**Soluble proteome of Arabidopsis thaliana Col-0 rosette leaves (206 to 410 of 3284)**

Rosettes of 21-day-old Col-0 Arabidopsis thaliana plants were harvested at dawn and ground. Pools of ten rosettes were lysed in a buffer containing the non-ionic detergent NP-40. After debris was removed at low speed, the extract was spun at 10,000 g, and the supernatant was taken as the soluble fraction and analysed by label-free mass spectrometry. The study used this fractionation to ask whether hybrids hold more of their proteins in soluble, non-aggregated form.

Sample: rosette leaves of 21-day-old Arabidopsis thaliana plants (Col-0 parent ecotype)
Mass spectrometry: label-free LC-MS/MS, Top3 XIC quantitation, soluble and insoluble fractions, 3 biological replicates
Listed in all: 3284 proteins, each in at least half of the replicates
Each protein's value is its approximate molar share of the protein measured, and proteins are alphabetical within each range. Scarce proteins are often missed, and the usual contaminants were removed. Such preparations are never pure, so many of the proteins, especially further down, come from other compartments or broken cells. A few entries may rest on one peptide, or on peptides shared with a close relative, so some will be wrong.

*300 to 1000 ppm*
AAE3 (Oxalate--CoA ligase) [Q9SMT7]; ACO3 (Aconitate hydratase 3, mitochondrial) [Q9SIB9]; ACR11 (ACT domain-containing protein ACR11) [Q9FZ47]; ADG2 (Glucose-1-phosphate adenylyltransferase large subunit 1, chloroplastic) [P55229]; ADH2 (Alcohol dehydrogenase class-3) [Q96533]; AKR2A (Ankyrin repeat domain-containing protein 2A) [Q9SAR5]; ALDH11A3 (NADP-dependent glyceraldehyde-3-phosphate dehydrogenase) [Q1WIQ6]; APX3 (L-ascorbate peroxidase 3) [Q42564]; APXT (L-ascorbate peroxidase T, chloroplastic) [Q42593]; ARP1 (Large ribosomal subunit protein uL3z) [P17094]; ASP1 (Aspartate aminotransferase, mitochondrial) [P46643]; ASP3 (Aspartate aminotransferase 3, chloroplastic) [P46644]; At1g68590 (Small ribosomal subunit protein cS23z) [Q9SX22]; At1g70730 (Probable phosphoglucomutase, cytoplasmic 2) [Q9SGC1]; At2g21870 (Probable ATP synthase 24 kDa subunit, mitochondrial) [Q9SJ12]; At3g02730 (Thioredoxin F1, chloroplastic) [Q9XFH8]; At3g52300 (ATP synthase subunit d, mitochondrial) [Q9FT52]; At3g53970 (Probable proteasome inhibitor) [Q9M330]; At3g63540 (Thylakoid lumenal 19 kDa protein, chloroplastic) [P82658]; At4g02530 (Thylakoid lumenal 16.5 kDa protein, chloroplastic) [O22773]; At4g34450 (Coatomer subunit gamma) [Q0WW26].
At5g02240 (Uncharacterized protein At5g02240) [Q94EG6]; At5g19510 (Elongation factor 1-beta 2) [Q9SCX3]; At5g28840 (GDP-mannose 3,5-epimerase) [Q93VR3]; At5g58330 (Malate dehydrogenase [NADP], chloroplastic) [Q8H1E2]; BCA4 (Beta carbonic anhydrase 4) [Q94CE4]; BRN1 (RNA-binding protein BRN1) [Q8LFS6]; CAC2 (Biotin carboxylase, chloroplastic) [O04983]; CAC3 (Acetyl-coenzyme A carboxylase carboxyl transferase subunit alpha, chloroplastic) [Q9LD43]; CAD9 (Probable cinnamyl alcohol dehydrogenase 9) [P42734]; CAP1 (Cyclase-associated protein 1) [O65902]; CARB (Carbamoyl phosphate synthase arginine-specific large chain, chloroplastic) [Q42601]; CBBY (CBBY-like protein) [Q94K71]; CHLH (Magnesium-chelatase subunit ChlH, chloroplastic) [Q9FNB0]; CLPP4 (ATP-dependent Clp protease proteolytic subunit 4, chloroplastic) [Q94B60]; CLPP5 (ATP-dependent Clp protease proteolytic subunit 5, chloroplastic) [Q9S834]; COR15B (Protein COLD-REGULATED 15B, chloroplastic) [Q9SIN5]; COR47 (Dehydrin COR47) [P31168]; CPN60B1 (Chaperonin 60 subunit beta 1, chloroplastic) [P21240]; CSD2 (Superoxide dismutase [Cu-Zn] 2, chloroplastic) [O78310]; CYFBP (Fructose-1,6-bisphosphatase, cytosolic) [Q9MA79]; CYP38 (Peptidyl-prolyl cis-trans isomerase CYP38, chloroplastic) [Q9SSA5].
CYP74A (Allene oxide synthase, chloroplastic) [Q96242]; CYSC1 (Bifunctional L-3-cyanoalanine synthase/cysteine synthase C1, mitochondrial) [Q9S757]; DHAR1 (Glutathione S-transferase DHAR1, mitochondrial) [Q9FWR4]; DHAR3 (Glutathione S-transferase DHAR3, chloroplastic) [Q8LE52]; DTC (Mitochondrial dicarboxylate/tricarboxylate transporter DTC) [Q9C5M0]; DXR (1-deoxy-D-xylulose 5-phosphate reductoisomerase, chloroplastic) [Q9XFS9]; EBP1 (ERBB-3 BINDING PROTEIN 1) [Q96327]; ELF5A-2 (Eukaryotic translation initiation factor 5A-2) [Q93VP3]; ERD10 (Dehydrin ERD10) [P42759]; ERD14 (Dehydrin ERD14) [P42763]; FBA6 (Fructose-bisphosphate aldolase 6, cytosolic) [Q9SJQ9]; FDC2 (Ferredoxin C 2, chloroplastic) [Q9C7Y4]; FSD1 (Superoxide dismutase [Fe] 1, chloroplastic) [P21276]; GAD2 (Glutamate decarboxylase 2) [Q42472]; GDH3 (Glycine cleavage system H protein 3, mitochondrial) [Q9LQL0]; GLDP2 (Glycine dehydrogenase (decarboxylating) 2, mitochondrial) [O80988]; GPX1 (Phospholipid hydroperoxide glutathione peroxidase 1, chloroplastic) [P52032]; GRF6 (14-3-3-like protein G-BOX factor 14 lambda) [P48349]; GRXC2 (Glutaredoxin-C2) [Q9FNE2]; GSA2 (Glutamate-1-semialdehyde 2,1-aminomutase 2, chloroplastic) [Q42522]; GSH1 (Glutamate--cysteine ligase, chloroplastic) [P46309].
GWD1 (Alpha-glucan water dikinase 1, chloroplastic) [Q9SAC6]; HSP70-3 (Heat shock 70 kDa protein 3) [O65719]; HSP70-7 (Heat shock 70 kDa protein 7, chloroplastic) [Q9LTX9]; HSP90-7 (Endoplasmin homolog) [Q9STX5]; IIL1 (3-isopropylmalate dehydratase large subunit, chloroplastic) [Q94AR8]; KAS1 (3-oxoacyl-[acyl-carrier-protein] synthase I, chloroplastic) [P52410]; KIN2 (Stress-induced protein KIN2) [P31169]; LHCB3 (Chlorophyll a-b binding protein 3, chloroplastic) [Q9S7M0]; LPD1 (Dihydrolipoyl dehydrogenase 1, mitochondrial) [Q9M5K3]; LTP5 (Non-specific lipid-transfer protein 5) [Q9XFS7]; LTPG1 (Non-specific lipid transfer protein GPI-anchored 1) [Q9C7F7]; MPPbeta (Probable mitochondrial-processing peptidase subunit beta, mitochondrial) [Q42290]; MPT3 (Mitochondrial phosphate carrier protein 3, mitochondrial) [Q9FMU6]; MTHFR1 (Methylenetetrahydrofolate reductase (NADH) 1) [Q9SE60]; PATL1 (Patellin-1) [Q56WK6]; PDIL2-1 (Protein disulfide-isomerase like 2-1) [O22263]; PDX11 (Pyridoxal 5'-phosphate synthase subunit PDX1.1) [O80448]; petD (Cytochrome b6-f complex subunit 4) [P56774]; PGM1 (2,3-bisphosphoglycerate-independent phosphoglycerate mutase 1) [O04499]; PGMP (Phosphoglucomutase, chloroplastic) [Q9SCY0]; PHS2 (Alpha-glucan phosphorylase 2, cytosolic) [Q9SD76].
PORB (Protochlorophyllide reductase B, chloroplastic) [P21218]; PORC (Protochlorophyllide reductase C, chloroplastic) [O48741]; PPL1 (PsbP-like protein 1, chloroplastic) [P82538]; PPOX1 (Protoporphyrinogen oxidase 1, chloroplastic) [P55826]; PREP1 (Presequence protease 1, chloroplastic/mitochondrial) [Q9LJL3]; PSB27-1 (Photosystem II repair protein PSB27-H1, chloroplastic) [Q9LR64]; PSRP2 (Small ribosomal subunit protein cS22) [Q8VYM4]; RAN1 (GTP-binding nuclear protein Ran-1) [P41916]; RBG8 (Glycine-rich RNA-binding protein 8) [Q03251]; REC2 (Protein REDUCED CHLOROPLAST COVERAGE 2) [F4JKH6]; RH3 (DEAD-box ATP-dependent RNA helicase 3, chloroplastic) [Q8L7S8]; RPL10A (Large ribosomal subunit protein uL16z) [Q93VT9]; RPL14B (Large ribosomal subunit protein eL14y) [Q9T043]; rpl16 (Large ribosomal subunit protein uL16c) [P56793]; RPL18 (Large ribosomal subunit protein uL18c) [Q9SX68]; RPL18AB (Large ribosomal subunit protein eL20y) [P51418]; RPL18C (Large ribosomal subunit protein eL18x) [Q940B0]; RPL21A (Large ribosomal subunit protein eL21z/eL21y) [Q43291]; RPL29 (Large ribosomal subunit protein uL29c) [Q9FJP3]; RPL31 (Large ribosomal subunit protein bL31c) [Q9FWS4]; RPL32A (Large ribosomal subunit protein eL32z) [P49211].
RPL3A (Large ribosomal subunit protein uL3c) [Q9SKX4]; RPL4D (Large ribosomal subunit protein uL4y) [P49691]; RPS11A (Small ribosomal subunit protein uS17z) [P16181]; RPS13 (Small ribosomal subunit protein uS13c) [P42732]; RPS20A (Small ribosomal subunit protein uS10z/uS10x) [P49200]; RPS20B (Small ribosomal subunit protein uS10y) [Q9STY6]; RPS2C (Small ribosomal subunit protein uS5x) [P49688]; rps4 (Small ribosomal subunit protein uS4c) [P56799]; RPS6A (Small ribosomal subunit protein eS6z) [O48549]; RPS6B (Small ribosomal subunit protein eS6y) [P51430]; rps8 (Small ribosomal subunit protein uS8c) [P56801]; RPS9 (Small ribosomal subunit protein uS9c) [Q9XJ27]; RRF (Ribosome-recycling factor, chloroplastic) [Q9M1X0]; SEC31B (Protein transport protein SEC31 homolog B) [Q8L611]; SIR (Assimilatory sulfite reductase (ferredoxin), chloroplastic) [Q9LZ66]; THIC (Phosphomethylpyrimidine synthase, chloroplastic) [O82392]; TIC62 (Protein TIC 62, chloroplastic) [Q8H0U5]; UGP2 (UTP--glucose-1-phosphate uridylyltransferase 2) [Q9M9P3]; VHA-E1 (V-type proton ATPase subunit E1) [Q39258]; YchF1 (Obg-like ATPase 1) [Q9SA73].

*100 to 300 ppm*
ACO1 (Aconitate hydratase 1) [Q42560]; AED3 (Aspartyl protease AED3) [O04496]; AHA1 (ATPase 1, plasma membrane-type) [P20649]; ALA9 (Putative phospholipid-transporting ATPase 9) [Q9SX33]; APXS (L-ascorbate peroxidase S, chloroplastic/mitochondrial) [Q42592]; ARP4 (Actin-related protein 4) [Q84M92]; ASN2 (Asparagine synthetase [glutamine-hydrolyzing] 2) [Q9LV77]; At1g54780 (UPF0603 protein At1g54780, chloroplastic) [Q9ZVL6].
At2g45300 (3-phosphoshikimate 1-carboxyvinyltransferase, chloroplastic) [P05466]; AVP1 (Pyrophosphate-energized vacuolar membrane proton pump 1) [P31414]; BAS1 (2-Cys peroxiredoxin BAS1, chloroplastic) [Q96291]; BOU (Mitochondrial carnitine/acylcarnitine carrier-like protein) [Q93XM7]; CDSP32 (Thioredoxin-like protein CDSP32, chloroplastic) [Q9SGS4]; CLPB3 (Chaperone protein ClpB3, chloroplastic) [Q9LF37]; CML13 (Probable calcium-binding protein CML13) [Q94AZ4]; CORI3 (Cystine lyase CORI3) [Q9SUR6].
CP33 (RNA-binding protein CP33, chloroplastic) [Q39061]; CPN10-2 (10 kDa chaperonin 2, chloroplastic) [O80504]; CRD1 (Magnesium-protoporphyrin IX monomethyl ester [oxidative] cyclase, chloroplastic) [Q9M591]; CYP18-4 (Peptidyl-prolyl cis-trans isomerase CYP18-4) [Q42406]; DHAD (Dihydroxy-acid dehydratase, chloroplastic) [Q9LIR4]; EMB86 (Alanine--tRNA ligase, chloroplastic/mitochondrial) [Q9FFC7]; FDH1 (Formate dehydrogenase, chloroplastic/mitochondrial) [Q9S7E4]; FFC (Signal recognition particle subunit SRP54, chloroplastic) [P37107].
GER3 (Germin-like protein subfamily 3 member 3) [P94072]; GLYR1 (Glyoxylate/succinic semialdehyde reductase 1) [Q9LSV0]; GRF10 (14-3-3-like protein GF14 epsilon) [P48347]; GRF2 (14-3-3-like protein GF14 omega) [Q01525]; GRF3 (14-3-3-like protein GF14 psi) [P42644]; GRF9 (14-3-3-like protein GF14 mu) [Q96299]; GSA1 (Glutamate-1-semialdehyde 2,1-aminomutase 1, chloroplastic) [P42799]; GSTF2 (Glutathione S-transferase F2) [P46422].
HEMB1 (Delta-aminolevulinic acid dehydratase 1, chloroplastic) [Q9SFH9]; HSP70-9 (Heat shock 70 kDa protein 9, mitochondrial) [Q8GUM2]; ISPG (4-hydroxy-3-methylbut-2-en-1-yl diphosphate synthase (ferredoxin), chloroplastic) [F4K0E8]; LAP1 (Leucine aminopeptidase 1) [P30184]; LTA2 (Dihydrolipoyllysine-residue acetyltransferase component 4 of pyruvate dehydrogenase complex, chloroplastic) [Q9SQI8]; MFP1 (MAR-binding filament-like protein 1) [Q9LW85]; MLP423 (MLP-like protein 423) [Q93VR4]; MOD1 (Enoyl-[acyl-carrier-protein] reductase [NADH], chloroplastic) [Q9SLA8].
MP3 (Probable steroid-binding protein 3) [Q9SK39]; MPA1 (Puromycin-sensitive aminopeptidase) [Q8H0S9]; MSD1 (Superoxide dismutase [Mn] 1, mitochondrial) [O81235]; NDPK3 (Nucleoside diphosphate kinase III, chloroplastic/mitochondrial) [O49203]; OEP161 (Outer envelope pore protein 16-1, chloroplastic) [Q9ZV24]; OMT1 (Flavone 3'-O-methyltransferase 1) [Q9FK25]; PAP8 (Probable plastid-lipid-associated protein 8, chloroplastic) [Q941D3]; PAT (Bifunctional aspartate aminotransferase and glutamate/aspartate-prephenate aminotransferase) [Q9SIE1].
PDH-E1 ALPHA (Pyruvate dehydrogenase E1 component subunit alpha-3, chloroplastic) [O24457]; PDH2 (Pyruvate dehydrogenase E1 component subunit beta-1, mitochondrial) [Q38799]; PDIL1-1 (Protein disulfide isomerase-like 1-1) [Q9XI01]; petB (Cytochrome b6) [P56773]; PLDALPHA1 (Phospholipase D alpha 1) [Q38882]; PME3 (Pectinesterase/pectinesterase inhibitor 3) [O49006]; RD21A (Cysteine proteinase RD21A) [P43297]; rpl14 (Large ribosomal subunit protein uL14c) [P56792].
RPL19A (Large ribosomal subunit protein eL19x) [Q9SRX2]; RPL21 (Large ribosomal subunit protein bL21c) [P51412]; RPL35A (Large ribosomal subunit protein uL29z) [Q9SF53]; RPL4A (Large ribosomal subunit protein uL4z) [Q9SF40]; RPL7AB (Large ribosomal subunit protein eL8y) [Q9LZH9]; RPP2B (Large ribosomal subunit protein P2y) [Q9SLF7]; RPS10 (Small ribosomal subunit protein uS10c) [Q9LK61]; RPS10C (Small ribosomal subunit protein eS10x) [Q9LTF2].
rps14 (Small ribosomal subunit protein uS14c) [P56804]; RPS16-1 (Small ribosomal subunit protein bS16cy) [O65686]; RPS17 (Small ribosomal subunit protein uS17c) [P16180]; rps18 (Small ribosomal subunit protein bS18c) [P56807]; rps2 (Small ribosomal subunit protein uS2c) [P56797]; RPS3AA (Small ribosomal subunit protein eS1z) [Q9CAV0]; SBP2 (Selenium-binding protein 2) [Q93WN0]; SSU1 (3-isopropylmalate dehydratase small subunit 1) [Q9ZW85].
STIC2 (Nucleoid-associated protein At2g24020, chloroplastic) [O82230]; STN8 (Serine/threonine-protein kinase STN8, chloroplastic) [Q9LZV4]; THFS (Formate--tetrahydrofolate ligase) [Q9SPK5]; TIF3A1 (Eukaryotic translation initiation factor 3 subunit A) [Q9LD55]; TL17 (Thylakoid lumenal 17.4 kDa protein, chloroplastic) [P81760]; TUBA5 (Tubulin alpha-5 chain) [B9DHQ0]; VHA-C (V-type proton ATPase subunit C) [Q9SDS7]; VHA-G1 (V-type proton ATPase subunit G1) [O82628].